ZEAMMB73_Zm00001d047479 (Superoxide dismutase) in Zea mays

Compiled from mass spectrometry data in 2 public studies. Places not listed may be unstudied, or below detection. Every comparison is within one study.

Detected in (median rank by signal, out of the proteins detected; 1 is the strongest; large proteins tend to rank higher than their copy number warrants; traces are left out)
- leaf	no. 850 of 1700 (1 study)
- root (Zea mays with Herbaspirillum seropedicae)	no. 710 of 1000 (1 study)

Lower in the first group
- Herbaspirillum seropedicae HRC54 inoculation vs uninoculated, in roots of maize seedlings (var. Dekalb 7815) grown in CaCl2 solution: 5.4× (n=3)